Protein abundance in planktonic Vibrio parahaemolyticus cells in logarithmic growth (1 to 367 of 2203)

Vibrio parahaemolyticus is a marine bacterium that causes seafood-borne gastroenteritis. This strain was isolated from seafood and carries a metallo-β-lactamase that makes it resistant to penicillins and cephalosporins. Free-swimming cells were grown in LB medium to logarithmic phase and left untreated, serving as the control for treatment with albofungin, a Streptomyces-derived antibiotic that damages the bacterial membrane. Whole-cell lysates were measured.

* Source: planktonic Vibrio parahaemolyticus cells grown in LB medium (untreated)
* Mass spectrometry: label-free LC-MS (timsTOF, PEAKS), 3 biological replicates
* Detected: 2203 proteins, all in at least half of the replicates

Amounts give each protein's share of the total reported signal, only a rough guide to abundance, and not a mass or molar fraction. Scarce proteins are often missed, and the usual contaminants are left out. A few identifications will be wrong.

| Rank | Id | Name | Share (%) |
| --- | --- | --- | --- |
| 1 | groL | chaperonin GroEL | 2.1 |
| 2 | dnaK | molecular chaperone DnaK | 1.8 |
| 3 | eno | phosphopyruvate hydratase | 1.6 |
| 4 | aceE | pyruvate dehydrogenase (acetyl-transferring) homodimeric type | 1.6 |
| 5 | fusA | elongation factor G | 1.5 |
| 6 | tuf | elongation factor Tu | 1.4 |
| 7 | NZ_MQUE01000002.1_prot_WP_077345660.1_18 | porin | 1.2 |
| 8 | rpsA | 30S ribosomal protein S1 | 1.2 |
| 9 | NZ_MQUE01000020.1_prot_WP_015312861.1_21 | OmpA family protein | 1.1 |
| 10 | rpoB | DNA-directed RNA polymerase subunit beta | 1.1 |
| 11 | rpoC | DNA-directed RNA polymerase subunit beta' | 1.1 |
| 12 | aspA | aspartate ammonia-lyase | 1 |
| 13 | adhE | bifunctional acetaldehyde-CoA/alcohol dehydrogenase | 0.98 |
| 14 | gap | type I glyceraldehyde-3-phosphate dehydrogenase | 0.96 |
| 15 | atpD | F0F1 ATP synthase subunit beta | 0.96 |
| 16 | tig | trigger factor | 0.95 |
| 17 | tsf | translation elongation factor Ts | 0.92 |
| 18 | rplA | 50S ribosomal protein L1 | 0.91 |
| 19 | pflB | formate C-acetyltransferase | 0.88 |
| 20 | atpA | F0F1 ATP synthase subunit alpha | 0.85 |
| 21 | htpG | molecular chaperone HtpG | 0.84 |
| 22 | rpsB | 30S ribosomal protein S2 | 0.84 |
| 23 | aceF | pyruvate dehydrogenase complex dihydrolipoyllysine-residue acetyltransferase | 0.8 |
| 24 | NZ_MQUE01000023.1_prot_WP_005381738.1_30 | peroxiredoxin C | 0.75 |
| 25 | rplF | 50S ribosomal protein L6 | 0.7 |
| 26 | fbaA | class II fructose-bisphosphate aldolase | 0.7 |
| 27 | NZ_MQUE01000023.1_prot_WP_029806962.1_28 | OmpA family protein | 0.7 |
| 28 | rplB | 50S ribosomal protein L2 | 0.69 |
| 29 | clpB | ATP-dependent chaperone ClpB | 0.69 |
| 30 | cysK | cysteine synthase A | 0.68 |
| 31 | pta | phosphate acetyltransferase | 0.67 |
| 32 | NZ_MQUE01000017.1_prot_WP_005461478.1_13 | acetate kinase | 0.67 |
| 33 | NZ_MQUE01000016.1_prot_WP_005478319.1_91 | glycine C-acetyltransferase | 0.65 |
| 34 | rpsE | 30S ribosomal protein S5 | 0.62 |
| 35 | rplE | 50S ribosomal protein L5 | 0.61 |
| 36 | rpoA | DNA-directed RNA polymerase subunit alpha | 0.58 |
| 37 | rplM | 50S ribosomal protein L13 | 0.56 |
| 38 | lpdA | dihydrolipoyl dehydrogenase | 0.54 |
| 39 | rpsG | 30S ribosomal protein S7 | 0.52 |
| 40 | NZ_MQUE01000002.1_prot_WP_005482432.1_17 | phosphoglycerate kinase | 0.52 |
| 41 | grpE | nucleotide exchange factor GrpE | 0.46 |
| 42 | NZ_MQUE01000032.1_prot_WP_005497521.1_38 | amino acid ABC transporter substrate-binding protein | 0.46 |
| 43 | NZ_MQUE01000048.1_prot_WP_031843858.1_41 | GTP-binding protein | 0.46 |
| 44 | lysS | lysine--tRNA ligase | 0.43 |
| 45 | rplQ | 50S ribosomal protein L17 | 0.42 |
| 46 | hupA | DNA-binding protein HU-alpha | 0.42 |
| 47 | pykF | pyruvate kinase PykF | 0.42 |
| 48 | rpsM | 30S ribosomal protein S13 | 0.42 |
| 49 | rplK | 50S ribosomal protein L11 | 0.42 |
| 50 | NZ_MQUE01000018.1_prot_WP_005460670.1_15 | adenylosuccinate synthase | 0.41 |
| 51 | sodB | superoxide dismutase | 0.41 |
| 52 | NZ_MQUE01000002.1_prot_WP_005479089.1_18 | Fe(3+) ABC transporter substrate-binding protein | 0.4 |
| 53 | pgi | glucose-6-phosphate isomerase | 0.4 |
| 54 | rpsD | 30S ribosomal protein S4 | 0.4 |
| 55 | gnd | decarboxylating NADP(+)-dependent phosphogluconate dehydrogenase | 0.39 |
| 56 | rplP | 50S ribosomal protein L16 | 0.39 |
| 57 | rplI | 50S ribosomal protein L9 | 0.39 |
| 58 | NZ_MQUE01000016.1_prot_WP_005462467.1_87 | Lpp/OprI family alanine-zipper lipoprotein | 0.38 |
| 59 | rplD | 50S ribosomal protein L4 | 0.38 |
| 60 | rpmF | 50S ribosomal protein L32 | 0.36 |
| 61 | rplV | 50S ribosomal protein L22 | 0.36 |
| 62 | rplC | 50S ribosomal protein L3 | 0.34 |
| 63 | NZ_MQUE01000019.1_prot_WP_005463527.1_17 | OmpA family protein | 0.34 |
| 64 | alaS | alanine--tRNA ligase | 0.34 |
| 65 | pckA | phosphoenolpyruvate carboxykinase (ATP) | 0.34 |
| 66 | rpsC | 30S ribosomal protein S3 | 0.32 |
| 67 | NZ_MQUE01000020.1_prot_WP_005373989.1_22 | co-chaperone GroES | 0.32 |
| 68 | tal | transaldolase | 0.31 |
| 69 | rpsT | 30S ribosomal protein S20 | 0.31 |
| 70 | speF | ornithine decarboxylase SpeF | 0.31 |
| 71 | pnp | polyribonucleotide nucleotidyltransferase | 0.31 |
| 72 | NZ_MQUE01000002.1_prot_WP_005494215.1_19 | Na(+)-translocating NADH-quinone reductase subunit A | 0.31 |
| 73 | leuS | leucine--tRNA ligase | 0.3 |
| 74 | NZ_MQUE01000018.1_prot_WP_005381516.1_14 | co-chaperone GroES | 0.29 |
| 75 | NZ_MQUE01000034.1_prot_3872 | extracellular solute-binding protein | 0.29 |
| 76 | glpK | glycerol kinase GlpK | 0.29 |
| 77 | NZ_MQUE01000023.1_prot_WP_005460179.1_30 | IscS subfamily cysteine desulfurase | 0.27 |
| 78 | ppsA | phosphoenolpyruvate synthase | 0.27 |
| 79 | crr | PTS glucose transporter subunit IIA | 0.27 |
| 80 | atpF | F0F1 ATP synthase subunit B | 0.27 |
| 81 | rplL | 50S ribosomal protein L7/L12 | 0.27 |
| 82 | frdA | fumarate reductase (quinol) flavoprotein subunit | 0.26 |
| 83 | ptsI | phosphoenolpyruvate-protein phosphotransferase PtsI | 0.26 |
| 84 | rplJ | 50S ribosomal protein L10 | 0.26 |
| 85 | guaA | glutamine-hydrolyzing GMP synthase | 0.26 |
| 86 | fabB | beta-ketoacyl-ACP synthase I | 0.26 |
| 87 | rpsH | 30S ribosomal protein S8 | 0.26 |
| 88 | glyS | glycine--tRNA ligase subunit beta | 0.26 |
| 89 | sdhA | succinate dehydrogenase flavoprotein subunit | 0.26 |
| 90 | nqrF | NADH:ubiquinone reductase (Na(+)-transporting) subunit F | 0.25 |
| 91 | NZ_MQUE01000017.1_prot_WP_005460110.1_14 | antibiotic biosynthesis monooxygenase | 0.25 |
| 92 | glnA | glutamate--ammonia ligase | 0.25 |
| 93 | acpP | acyl carrier protein | 0.25 |
| 94 | fabF | beta-ketoacyl-ACP synthase II | 0.24 |
| 95 | guaB | IMP dehydrogenase | 0.24 |
| 96 | rplN | 50S ribosomal protein L14 | 0.24 |
| 97 | ppiD | peptidylprolyl isomerase | 0.24 |
| 98 | asnS | asparagine--tRNA ligase | 0.24 |
| 99 | NZ_MQUE01000003.1_prot_WP_020840437.1_33 | trans-2-enoyl-CoA reductase family protein | 0.24 |
| 100 | tdh | L-threonine 3-dehydrogenase | 0.23 |
| 101 | mdh | malate dehydrogenase | 0.23 |
| 102 | recA | recombinase RecA | 0.23 |
| 103 | glpD | glycerol-3-phosphate dehydrogenase | 0.22 |
| 104 | ahpC | alkyl hydroperoxide reductase subunit C | 0.22 |
| 105 | secA | preprotein translocase subunit SecA | 0.21 |
| 106 | sucC | ADP-forming succinate--CoA ligase subunit beta | 0.21 |
| 107 | acnB | bifunctional aconitate hydratase 2/2-methylisocitrate dehydratase | 0.21 |
| 108 | NZ_MQUE01000003.1_prot_WP_005495708.1_34 | peptidylprolyl isomerase | 0.21 |
| 109 | rplS | 50S ribosomal protein L19 | 0.21 |
| 110 | odhB | 2-oxoglutarate dehydrogenase complex dihydrolipoyllysine-residue succinyltransferase | 0.21 |
| 111 | gltX | glutamate--tRNA ligase | 0.2 |
| 112 | NZ_MQUE01000026.1_prot_WP_005481757.1_31 | lysine decarboxylase CadA | 0.2 |
| 113 | rplU | 50S ribosomal protein L21 | 0.2 |
| 114 | NZ_MQUE01000006.1_prot_WP_005478852.1_42 | valine--tRNA ligase | 0.2 |
| 115 | NZ_MQUE01000016.1_prot_WP_005480123.1_10 | glycogen/starch/alpha-glucan phosphorylase | 0.2 |
| 116 | ileS | isoleucine--tRNA ligase | 0.2 |
| 117 | NZ_MQUE01000001.1_prot_WP_029845651.1_16 | NAD-glutamate dehydrogenase | 0.2 |
| 118 | ettA | energy-dependent translational throttle protein EttA | 0.2 |
| 119 | nrdA | ribonucleoside-diphosphate reductase subunit alpha | 0.2 |
| 120 | NZ_MQUE01000023.1_prot_WP_005496171.1_28 | ribose-phosphate pyrophosphokinase | 0.2 |
| 121 | serS | serine--tRNA ligase | 0.19 |
| 122 | gcvP | aminomethyl-transferring glycine dehydrogenase | 0.19 |
| 123 | pfkA | 6-phosphofructokinase | 0.19 |
| 124 | NZ_MQUE01000002.1_prot_WP_005479053.1_20 | proline--tRNA ligase | 0.19 |
| 125 | sucA | 2-oxoglutarate dehydrogenase E1 component | 0.19 |
| 126 | NZ_MQUE01000020.1_prot_WP_005459713.1_23 | hypothetical protein | 0.19 |
| 127 | rpsJ | 30S ribosomal protein S10 | 0.19 |
| 128 | rpsI | 30S ribosomal protein S9 | 0.19 |
| 129 | infB | translation initiation factor IF-2 | 0.19 |
| 130 | NZ_MQUE01000015.1_prot_WP_005498772.1_73 | iron-containing alcohol dehydrogenase | 0.19 |
| 131 | upp | uracil phosphoribosyltransferase | 0.18 |
| 132 | raiA | ribosome-associated translation inhibitor RaiA | 0.17 |
| 133 | NZ_MQUE01000003.1_prot_WP_025503108.1_35 | NADP-dependent isocitrate dehydrogenase | 0.17 |
| 134 | fkpA | FKBP-type peptidyl-prolyl cis-trans isomerase | 0.17 |
| 135 | ftsZ | cell division protein FtsZ | 0.17 |
| 136 | NZ_MQUE01000023.1_prot_WP_005459159.1_29 | MetQ/NlpA family lipoprotein | 0.17 |
| 137 | gpmM | 2 3-bisphosphoglycerate-independent phosphoglycerate mutase | 0.17 |
| 138 | NZ_MQUE01000014.1_prot_WP_021454067.1_49 | TAXI family TRAP transporter solute-binding subunit | 0.17 |
| 139 | lon | endopeptidase La | 0.17 |
| 140 | aspS | aspartate--tRNA ligase | 0.16 |
| 141 | hslU | HslU--HslV peptidase ATPase subunit | 0.16 |
| 142 | rne | ribonuclease E | 0.16 |
| 143 | malQ | 4-alpha-glucanotransferase | 0.16 |
| 144 | kdsA | 3-deoxy-8-phosphooctulonate synthase | 0.16 |
| 145 | vpoC | efflux RND transporter outer membrane protein VpoC | 0.16 |
| 146 | adk | adenylate kinase | 0.16 |
| 147 | metK | methionine adenosyltransferase | 0.16 |
| 148 | pepN | aminopeptidase N | 0.16 |
| 149 | ftsH | ATP-dependent zinc metalloprotease FtsH | 0.15 |
| 150 | rpsS | 30S ribosomal protein S19 | 0.15 |
| 151 | argS | arginine--tRNA ligase | 0.15 |
| 152 | pyrH | UMP kinase | 0.15 |
| 153 | NZ_MQUE01000023.1_prot_WP_005479594.1_29 | serine hydroxymethyltransferase | 0.15 |
| 154 | NZ_MQUE01000003.1_prot_WP_005460020.1_34 | DNA-binding protein H-NS | 0.15 |
| 155 | NZ_MQUE01000007.1_prot_WP_005478744.1_43 | ABC transporter substrate-binding protein | 0.15 |
| 156 | deoD | purine-nucleoside phosphorylase | 0.15 |
| 157 | crp | cAMP-activated global transcriptional regulator CRP | 0.15 |
| 158 | pgm | phosphoglucomutase (alpha-D-glucose-1 6-bisphosphate-dependent) | 0.15 |
| 159 | ald | alanine dehydrogenase | 0.15 |
| 160 | treC | alpha alpha-phosphotrehalase | 0.15 |
| 161 | NZ_MQUE01000003.1_prot_WP_077345696.1_36 | HU family DNA-binding protein | 0.15 |
| 162 | accC | acetyl-CoA carboxylase biotin carboxylase subunit | 0.14 |
| 163 | thrS | threonine--tRNA ligase | 0.14 |
| 164 | rho | transcription termination factor Rho | 0.14 |
| 165 | NZ_MQUE01000044.1_prot_WP_237772168.1_41 | thiamine pyrophosphate-dependent enzyme | 0.14 |
| 166 | frr | ribosome recycling factor | 0.14 |
| 167 | atpG | F0F1 ATP synthase subunit gamma | 0.14 |
| 168 | rpsR | 30S ribosomal protein S18 | 0.14 |
| 169 | NZ_MQUE01000003.1_prot_WP_005486896.1_33 | META domain-containing protein | 0.14 |
| 170 | accA | acetyl-CoA carboxylase carboxyl transferase subunit alpha | 0.14 |
| 171 | purL | phosphoribosylformylglycinamidine synthase | 0.14 |
| 172 | trxB | thioredoxin-disulfide reductase | 0.13 |
| 173 | pal | peptidoglycan-associated lipoprotein Pal | 0.13 |
| 174 | NZ_MQUE01000016.1_prot_WP_029804137.1_10 | insulinase family protein | 0.13 |
| 175 | NZ_MQUE01000002.1_prot_WP_005455581.1_17 | CTP synthase | 0.13 |
| 176 | NZ_MQUE01000014.1_prot_WP_005496936.1_46 | FKBP-type peptidyl-prolyl cis-trans isomerase | 0.13 |
| 177 | NZ_MQUE01000016.1_prot_WP_029806604.1_11 | YebC/PmpR family DNA-binding transcriptional regulator | 0.13 |
| 178 | NZ_MQUE01000014.1_prot_WP_005457169.1_57 | Do family serine endopeptidase | 0.13 |
| 179 | rpsL | 30S ribosomal protein S12 | 0.13 |
| 180 | carB | carbamoyl-phosphate synthase large subunit | 0.13 |
| 181 | rpmE | 50S ribosomal protein L31 | 0.13 |
| 182 | NZ_MQUE01000020.1_prot_WP_005483382.1_25 | acetate/propionate family kinase | 0.13 |
| 183 | rpsF | 30S ribosomal protein S6 | 0.13 |
| 184 | rpsP | 30S ribosomal protein S16 | 0.13 |
| 185 | metG | methionine--tRNA ligase | 0.13 |
| 186 | rpsN | 30S ribosomal protein S14 | 0.13 |
| 187 | NZ_MQUE01000020.1_prot_WP_005375625.1_24 | cold-shock protein | 0.12 |
| 188 | rpiA | ribose-5-phosphate isomerase RpiA | 0.12 |
| 189 | nusA | transcription termination factor NusA | 0.12 |
| 190 | pheT | phenylalanine--tRNA ligase subunit beta | 0.12 |
| 191 | NZ_MQUE01000003.1_prot_WP_005459590.1_33 | hypothetical protein | 0.12 |
| 192 | iscU | Fe-S cluster assembly scaffold IscU | 0.12 |
| 193 | gyrB | DNA topoisomerase (ATP-hydrolyzing) subunit B | 0.12 |
| 194 | gcvT | glycine cleavage system aminomethyltransferase GcvT | 0.12 |
| 195 | zwf | glucose-6-phosphate dehydrogenase | 0.12 |
| 196 | NZ_MQUE01000001.1_prot_WP_017448550.1_13 | extracellular solute-binding protein | 0.12 |
| 197 | glnS | glutamine--tRNA ligase | 0.12 |
| 198 | NZ_MQUE01000002.1_prot_WP_005456526.1_19 | Na(+)-translocating NADH-quinone reductase subunit C | 0.12 |
| 199 | cysS | cysteine--tRNA ligase | 0.12 |
| 200 | infA | translation initiation factor IF-1 | 0.11 |
| 201 | NZ_MQUE01000024.1_prot_WP_005376905.1_31 | fumarate hydratase | 0.11 |
| 202 | NZ_MQUE01000020.1_prot_WP_005464165.1_22 | MipA/OmpV family protein | 0.11 |
| 203 | rpmA | 50S ribosomal protein L27 | 0.11 |
| 204 | atpH | F0F1 ATP synthase subunit delta | 0.11 |
| 205 | NZ_MQUE01000017.1_prot_WP_029804900.1_13 | ABC transporter substrate-binding protein | 0.11 |
| 206 | deoC | deoxyribose-phosphate aldolase | 0.11 |
| 207 | NZ_MQUE01000004.1_prot_WP_005465132.1_40 | malate dehydrogenase | 0.11 |
| 208 | yghU | glutathione-dependent disulfide-bond oxidoreductase | 0.11 |
| 209 | NZ_MQUE01000022.1_prot_2854 | transketolase | 0.11 |
| 210 | rpoD | RNA polymerase sigma factor RpoD | 0.11 |
| 211 | greA | transcription elongation factor GreA | 0.11 |
| 212 | NZ_MQUE01000024.1_prot_WP_021823429.1_31 | L-serine ammonia-lyase | 0.1 |
| 213 | rplO | 50S ribosomal protein L15 | 0.1 |
| 214 | dksA | RNA polymerase-binding protein DksA | 0.1 |
| 215 | putA | bifunctional proline dehydrogenase/L-glutamate gamma-semialdehyde dehydrogenase PutA | 0.1 |
| 216 | rpoZ | DNA-directed RNA polymerase subunit omega | 0.1 |
| 217 | hflK | FtsH protease activity modulator HflK | 0.1 |
| 218 | secB | protein-export chaperone SecB | 0.1 |
| 219 | cysI | assimilatory sulfite reductase (NADPH) hemoprotein subunit | 0.1 |
| 220 | glmS | glutamine--fructose-6-phosphate transaminase (isomerizing) | 0.1 |
| 221 | NZ_MQUE01000042.1_prot_WP_029804388.1_40 | trimethylamine-N-oxide reductase 2 | 0.1 |
| 222 | slyD | peptidylprolyl isomerase | 0.098 |
| 223 | yegQ | tRNA 5-hydroxyuridine modification protein YegQ | 0.098 |
| 224 | serA | phosphoglycerate dehydrogenase | 0.098 |
| 225 | pepA | leucyl aminopeptidase | 0.097 |
| 226 | grcA | autonomous glycyl radical cofactor GrcA | 0.096 |
| 227 | tpiA | triose-phosphate isomerase | 0.095 |
| 228 | mscS | small-conductance mechanosensitive channel MscS | 0.095 |
| 229 | NZ_MQUE01000024.1_prot_WP_005458051.1_31 | aspartate/tyrosine/aromatic aminotransferase | 0.093 |
| 230 | gyrA | DNA gyrase subunit A | 0.093 |
| 231 | hemE | uroporphyrinogen decarboxylase | 0.093 |
| 232 | nfuA | Fe-S biogenesis protein NfuA | 0.093 |
| 233 | NZ_MQUE01000002.1_prot_1743 | transketolase | 0.093 |
| 234 | cpdB | 2' 3'-cyclic-nucleotide 2'-phosphodiesterase | 0.092 |
| 235 | NZ_MQUE01000003.1_prot_WP_005436894.1_37 | HPr family phosphocarrier protein | 0.091 |
| 236 | NZ_MQUE01000001.1_prot_WP_005479446.1_11 | substrate-binding domain-containing protein | 0.091 |
| 237 | rfaD | ADP-glyceromanno-heptose 6-epimerase | 0.089 |
| 238 | NZ_MQUE01000020.1_prot_WP_025547263.1_25 | DEAD/DEAH box helicase | 0.089 |
| 239 | gorA | glutathione-disulfide reductase | 0.089 |
| 240 | fabG | 3-oxoacyl-ACP reductase FabG | 0.088 |
| 241 | rplX | 50S ribosomal protein L24 | 0.088 |
| 242 | suhB | inositol-1-monophosphatase | 0.088 |
| 243 | rpsK | 30S ribosomal protein S11 | 0.088 |
| 244 | rpsO | 30S ribosomal protein S15 | 0.088 |
| 245 | NZ_MQUE01000001.1_prot_WP_005453907.1_12 | extracellular solute-binding protein | 0.087 |
| 246 | NZ_MQUE01000003.1_prot_WP_005462364.1_34 | manganese-dependent inorganic pyrophosphatase | 0.086 |
| 247 | efp | elongation factor P | 0.086 |
| 248 | purB | adenylosuccinate lyase | 0.086 |
| 249 | rplY | 50S ribosomal protein L25 | 0.085 |
| 250 | NZ_MQUE01000032.1_prot_WP_005458680.1_38 | Hsp20 family protein | 0.085 |
| 251 | pepB | aminopeptidase PepB | 0.084 |
| 252 | NZ_MQUE01000004.1_prot_WP_029846292.1_40 | assimilatory sulfite reductase (NADPH) flavoprotein subunit | 0.083 |
| 253 | nusG | transcription termination/antitermination protein NusG | 0.083 |
| 254 | arcA | two-component system response regulator ArcA | 0.083 |
| 255 | NZ_MQUE01000015.1_prot_WP_005478453.1_71 | serine hydroxymethyltransferase | 0.082 |
| 256 | purD | phosphoribosylamine--glycine ligase | 0.082 |
| 257 | NZ_MQUE01000015.1_prot_WP_005479407.1_80 | response regulator transcription factor | 0.081 |
| 258 | NZ_MQUE01000023.1_prot_WP_029806934.1_29 | aminoacyl-histidine dipeptidase | 0.08 |
| 259 | nrdB | ribonucleotide-diphosphate reductase subunit beta | 0.08 |
| 260 | fcrX | ferric iron uptake transcriptional regulator FcrX | 0.079 |
| 261 | mukB | chromosome partition protein MukB | 0.077 |
| 262 | deoA | thymidine phosphorylase | 0.077 |
| 263 | napA | periplasmic nitrate reductase subunit alpha | 0.077 |
| 264 | NZ_MQUE01000003.1_prot_WP_005455487.1_37 | citrate synthase | 0.076 |
| 265 | dapD | 2 3 4 5-tetrahydropyridine-2 6-dicarboxylate N-succinyltransferase | 0.076 |
| 266 | NZ_MQUE01000018.1_prot_WP_005456956.1_14 | succinate dehydrogenase/fumarate reductase iron-sulfur subunit | 0.076 |
| 267 | calR | LysR family transcriptional regulator CalR | 0.076 |
| 268 | gshB | glutathione synthase | 0.075 |
| 269 | fdx | ISC system 2Fe-2S type ferredoxin | 0.074 |
| 270 | galE | UDP-glucose 4-epimerase GalE | 0.074 |
| 271 | NZ_MQUE01000003.1_prot_WP_029806203.1_35 | DUF1887 family protein | 0.074 |
| 272 | sucD | succinate--CoA ligase subunit alpha | 0.073 |
| 273 | ptsG | PTS glucose transporter subunit IIBC | 0.072 |
| 274 | hpt | hypoxanthine phosphoribosyltransferase | 0.072 |
| 275 | tyrS | tyrosine--tRNA ligase | 0.072 |
| 276 | NZ_MQUE01000007.1_prot_WP_029803641.1_44 | SLBB domain-containing protein | 0.071 |
| 277 | asd | aspartate-semialdehyde dehydrogenase | 0.071 |
| 278 | rpmC | 50S ribosomal protein L29 | 0.07 |
| 279 | NZ_MQUE01000017.1_prot_WP_005460082.1_14 | YbaB/EbfC family nucleoid-associated protein | 0.07 |
| 280 | hppD | 4-hydroxyphenylpyruvate dioxygenase | 0.07 |
| 281 | add | adenosine deaminase | 0.07 |
| 282 | NZ_MQUE01000003.1_prot_WP_029805673.1_33 | NAD-dependent malic enzyme | 0.069 |
| 283 | NZ_MQUE01000006.1_prot_WP_005381144.1_42 | rod shape-determining protein | 0.069 |
| 284 | fldA | flavodoxin FldA | 0.069 |
| 285 | proQ | RNA chaperone ProQ | 0.069 |
| 286 | rplT | 50S ribosomal protein L20 | 0.069 |
| 287 | cydA | cytochrome ubiquinol oxidase subunit I | 0.069 |
| 288 | tet(34) | oxytetracycline resistance phosphoribosyltransferase domain-containing protein Tet(34) | 0.069 |
| 289 | gloA | lactoylglutathione lyase | 0.069 |
| 290 | rnb | exoribonuclease II | 0.068 |
| 291 | NZ_MQUE01000023.1_prot_WP_005460236.1_30 | YfgM family protein | 0.067 |
| 292 | NZ_MQUE01000014.1_prot_WP_005457173.1_57 | DUF1043 family protein | 0.067 |
| 293 | gcvH | glycine cleavage system protein GcvH | 0.067 |
| 294 | malK | maltose/maltodextrin ABC transporter ATP-binding protein MalK | 0.066 |
| 295 | accD | acetyl-CoA carboxylase carboxyltransferase subunit beta | 0.066 |
| 296 | ubiE | bifunctional demethylmenaquinone methyltransferase/2-methoxy-6-polyprenyl-1 4-benzoquinol methylase UbiE | 0.066 |
| 297 | purH | bifunctional phosphoribosylaminoimidazolecarboxamide formyltransferase/IMP cyclohydrolase | 0.065 |
| 298 | NZ_MQUE01000020.1_prot_WP_005459700.1_23 | universal stress protein | 0.065 |
| 299 | NZ_MQUE01000028.1_prot_WP_025527117.1_31 | aminopeptidase P family protein | 0.065 |
| 300 | hscA | Fe-S protein assembly chaperone HscA | 0.065 |
| 301 | lldD | FMN-dependent L-lactate dehydrogenase LldD | 0.064 |
| 302 | ffh | signal recognition particle protein | 0.064 |
| 303 | acs | acetate--CoA ligase | 0.064 |
| 304 | clpA | ATP-dependent Clp protease ATP-binding subunit ClpA | 0.063 |
| 305 | msbA | lipid A ABC transporter ATP-binding protein/permease MsbA | 0.063 |
| 306 | NZ_MQUE01000044.1_prot_WP_005482430.1_41 | oxidative damage protection protein | 0.062 |
| 307 | NZ_MQUE01000008.1_prot_WP_005457777.1_45 | chemotaxis protein CheA | 0.062 |
| 308 | dnaJ | molecular chaperone DnaJ | 0.061 |
| 309 | uspA | universal stress protein UspA | 0.061 |
| 310 | NZ_MQUE01000007.1_prot_WP_029806004.1_44 | RNA-binding transcriptional accessory protein | 0.061 |
| 311 | map | type I methionyl aminopeptidase | 0.061 |
| 312 | NZ_MQUE01000016.1_prot_WP_021450418.1_11 | hypothetical protein | 0.061 |
| 313 | NZ_MQUE01000035.1_prot_WP_025522962.1_39 | uroporphyrinogen-III C-methyltransferase | 0.06 |
| 314 | ushA | bifunctional UDP-sugar hydrolase/5'-nucleotidase UshA | 0.06 |
| 315 | rbsB | ribose ABC transporter substrate-binding protein RbsB | 0.06 |
| 316 | pdxJ | pyridoxine 5'-phosphate synthase | 0.06 |
| 317 | NZ_MQUE01000016.1_prot_WP_015313732.1_11 | ParB/RepB/Spo0J family partition protein | 0.06 |
| 318 | rpmG | 50S ribosomal protein L33 | 0.06 |
| 319 | trxA | thioredoxin TrxA | 0.06 |
| 320 | azu | azurin | 0.06 |
| 321 | zapB | cell division protein ZapB | 0.059 |
| 322 | NZ_MQUE01000023.1_prot_WP_020840184.1_29 | bifunctional 3 4-dihydroxy-2-butanone-4-phosphate synthase/GTP cyclohydrolase II | 0.059 |
| 323 | NZ_MQUE01000016.1_prot_WP_029803559.1_98 | DUF2057 domain-containing protein | 0.059 |
| 324 | clpX | ATP-dependent protease ATP-binding subunit ClpX | 0.059 |
| 325 | gspD | type II secretion system secretin GspD | 0.059 |
| 326 | ribE | 6 7-dimethyl-8-ribityllumazine synthase | 0.058 |
| 327 | NZ_MQUE01000017.1_prot_WP_029806908.1_13 | AsmA family protein | 0.058 |
| 328 | NZ_MQUE01000017.1_prot_WP_005494473.1_13 | Grx4 family monothiol glutaredoxin | 0.058 |
| 329 | serC | 3-phosphoserine/phosphohydroxythreonine transaminase | 0.058 |
| 330 | NZ_MQUE01000019.1_prot_WP_017447360.1_16 | YceH family protein | 0.058 |
| 331 | NZ_MQUE01000017.1_prot_WP_020838767.1_12 | saccharopine dehydrogenase family protein | 0.057 |
| 332 | NZ_MQUE01000014.1_prot_WP_005479715.1_58 | cytochrome c1 | 0.056 |
| 333 | hemB | porphobilinogen synthase | 0.055 |
| 334 | glmM | phosphoglucosamine mutase | 0.054 |
| 335 | pheS | phenylalanine--tRNA ligase subunit alpha | 0.054 |
| 336 | NZ_MQUE01000014.1_prot_WP_005479163.1_56 | TIGR00153 family protein | 0.054 |
| 337 | NZ_MQUE01000020.1_prot_WP_005481342.1_23 | TetR/AcrR family transcriptional regulator | 0.054 |
| 338 | ibaG | BolA family iron metabolism protein IbaG | 0.053 |
| 339 | ahpF | alkyl hydroperoxide reductase subunit F | 0.053 |
| 340 | NZ_MQUE01000003.1_prot_WP_005461146.1_36 | YbaY family lipoprotein | 0.053 |
| 341 | yiaY | L-threonine dehydrogenase | 0.053 |
| 342 | NZ_MQUE01000006.1_prot_WP_005457057.1_42 | ribosome-associated protein | 0.053 |
| 343 | fbp | class 1 fructose-bisphosphatase | 0.053 |
| 344 | NZ_MQUE01000020.1_prot_WP_005481455.1_21 | M14-type cytosolic carboxypeptidase | 0.052 |
| 345 | glmU | bifunctional UDP-N-acetylglucosamine diphosphorylase/glucosamine-1-phosphate N-acetyltransferase GlmU | 0.052 |
| 346 | hinT | purine nucleoside phosphoramidase | 0.052 |
| 347 | lipA | lipoyl synthase | 0.052 |
| 348 | NZ_MQUE01000018.1_prot_WP_005381472.1_15 | rhodanese-like domain-containing protein | 0.052 |
| 349 | prlC | oligopeptidase A | 0.052 |
| 350 | speB | agmatinase | 0.052 |
| 351 | hemL | glutamate-1-semialdehyde 2 1-aminomutase | 0.052 |
| 352 | NZ_MQUE01000015.1_prot_WP_029805637.1_80 | Re/Si-specific NAD(P)(+) transhydrogenase subunit alpha | 0.052 |
| 353 | dapB | 4-hydroxy-tetrahydrodipicolinate reductase | 0.052 |
| 354 | katG | catalase/peroxidase HPI | 0.052 |
| 355 | lpoB | penicillin-binding protein activator LpoB | 0.052 |
| 356 | NZ_MQUE01000002.1_prot_WP_029806660.1_19 | phosphopentomutase | 0.051 |
| 357 | uvrY | UvrY/SirA/GacA family response regulator transcription factor | 0.051 |
| 358 | glnB | nitrogen regulatory protein P-II | 0.051 |
| 359 | dapA | 4-hydroxy-tetrahydrodipicolinate synthase | 0.05 |
| 360 | chiP | chitoporin | 0.05 |
| 361 | NZ_MQUE01000015.1_prot_WP_029804787.1_82 | aspartate/tyrosine/aromatic aminotransferase | 0.05 |
| 362 | rpsQ | 30S ribosomal protein S17 | 0.05 |
| 363 | NZ_MQUE01000001.1_prot_WP_021823328.1_51 | Hsp70 family protein | 0.05 |
| 364 | NZ_MQUE01000003.1_prot_WP_005456210.1_35 | PrkA family serine protein kinase | 0.05 |
| 365 | NZ_MQUE01000014.1_prot_WP_005453780.1_54 | GatB/YqeY domain-containing protein | 0.05 |
| 366 | lpcA | D-sedoheptulose 7-phosphate isomerase | 0.049 |
| 367 | hflC | protease modulator HflC | 0.049 |

The chaperones GroEL and DnaK head the list, followed by glycolytic enzymes, translation elongation factors, RNA polymerase subunits and many ribosomal proteins, as expected for actively growing cells. Outer membrane porin and OmpA-family proteins are also among the most abundant. Subunits of the pyruvate dehydrogenase complex (aceE, aceF, lpdA) rank high alongside fermentative enzymes such as formate C-acetyltransferase, bifunctional alcohol dehydrogenase and phosphate acetyltransferase.